## Aedes aegypti 5568690, ADP-ribosylation factor

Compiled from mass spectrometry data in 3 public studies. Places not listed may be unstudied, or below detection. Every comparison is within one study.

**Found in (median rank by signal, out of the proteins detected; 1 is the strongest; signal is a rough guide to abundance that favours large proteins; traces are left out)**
• Aag-2 cells (Aedes aegypti with Chikungunya virus): no. 220 of 1300 (1 study)
• Aag-2 cells: no. 280 of 1400 (1 study)
• embryo (Aedes aegypti with Wolbachia pipientis): no. 300 of 1000 (1 study)
• midgut: no. 760 of 2900 (1 study)
• testis (Aedes aegypti with Wolbachia pipientis): no. 1000 of 2400 (1 study)

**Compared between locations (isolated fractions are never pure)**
• early embryo vs testis [Aedes aegypti]: 2.4-fold higher (n=3)